ATXN7L3B, ataxin 7 like 3B in Sus scrofa

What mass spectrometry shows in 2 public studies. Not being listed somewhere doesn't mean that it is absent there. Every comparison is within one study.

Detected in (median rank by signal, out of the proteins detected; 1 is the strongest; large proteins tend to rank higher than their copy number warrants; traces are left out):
longissimus dorsi muscle; no. 3000 of 5100 (1 study)
pancreatic ductal organoids; no. 5000 of 8300 (1 study)

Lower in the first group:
longissimus dorsi muscle of large-body Lijiang pigs; 6 months vs 0 months old, large-body Lijiang pigs: 2× (n=3)
longissimus dorsi muscle of small-body Lijiang pigs; 6 months vs 0 months old, small-body Lijiang pigs: quantified only in small 0 mo (n=3)